== EIF3B, Eukaryotic translation initiation factor 3 subunit B in Sus scrofa ==

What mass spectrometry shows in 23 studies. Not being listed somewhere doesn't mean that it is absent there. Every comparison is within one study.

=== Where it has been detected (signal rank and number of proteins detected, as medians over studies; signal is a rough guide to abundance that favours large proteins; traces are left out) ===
- endometrium | no. 380 of 5100 (1 study)
- anterior pituitary cells | no. 430 of 6400 (1 study)
- IPEC-J2 cells | no. 280 of 2000 (1 study)
- pituitary gland | no. 510 of 6400 (1 study)
- IPEC-J2 cells (Sus scrofa with Salmonella enterica) | no. 300 of 2100 (1 study)
- pancreas | no. 570 of 6000 (1 study)
- cecum | no. 610 of 3500 (1 study)
- jejunum (Sus scrofa domesticus with Porcine epidemic diarrhea virus) | no. 380 of 1300 (1 study)
- granulosa cells | no. 610 of 3100 (1 study)
- jejunum | no. 460 of 1300 (1 study)
- artery | no. 620 of 2100 (1 study)
- longissimus dorsi muscle | no. 970 of 5100 (1 study)
- proximal colon | no. 820 of 3500 (1 study)
- stomach pylorus | no. 790 of 3000 (1 study)
- jejunum | no. 850 of 3500 (1 study)
- lung | no. 1100 of 4600 (1 study)
- distal colon | no. 960 of 3200 (1 study)
- liver | no. 1000 of 3700 (2 studies, 940 to 1200)
- lung | no. 1400 of 6100 (1 study)
- duodenum | no. 1100 of 3500 (1 study)
- ileum | no. 1100 of 3300 (1 study)
- stomach fundus | no. 930 of 2400 (1 study)
- breast | no. 890 of 2200 (1 study)
- cerebral cortex | no. 1300 of 4600 (1 study)
- small intestine submucosa | no. 720 of 1300 (1 study)
- kidney | no. 1200 of 3300 (1 study)
- caudate nucleus | no. 1600 of 5100 (1 study)
- oocytes | no. 950 of 1700 (1 study)
- skeletal muscle | no. 1300 of 3000 (1 study)
- vocal fold | no. 1100 of 1600 (1 study)
- heart left ventricle | no. 1700 of 3500 (1 study)
- fermented sausage (Sus scrofa with Lactococcus lactis) | no. 1300 of 1900 (1 study)

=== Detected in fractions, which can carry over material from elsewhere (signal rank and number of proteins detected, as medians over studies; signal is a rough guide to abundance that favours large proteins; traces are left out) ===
- liver, microsomes | no. 180 of 1800 (1 study)
- kidney, cytosol | no. 390 of 1600 (1 study)
- liver, microsomes | no. 400 of 1600 (1 study)